# FpvR (fpvR) in Pseudomonas aeruginosa

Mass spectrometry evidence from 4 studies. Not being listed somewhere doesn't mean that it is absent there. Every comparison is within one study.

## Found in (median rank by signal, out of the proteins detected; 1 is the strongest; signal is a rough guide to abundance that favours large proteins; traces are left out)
- cultured cells	no. 1900 of 3900 (3 studies, 1700 to 2000)

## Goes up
- oxaborole-resistant mutant 5 vs wild type [Pseudomonas aeruginosa cultured in LB medium to early stationary phase]: 1.7× (n=4)
- oxaborole-resistant mutant 7 vs wild type [Pseudomonas aeruginosa cultured in LB medium to early stationary phase]: 1.7× (n=4)
- oxaborole-resistant mutant 10 vs wild type [Pseudomonas aeruginosa cultured in LB medium to early stationary phase]: 1.8× (n=4)
- oxaborole-resistant mutant 11 vs wild type [Pseudomonas aeruginosa cultured in LB medium to early stationary phase]: 1.9× (n=4)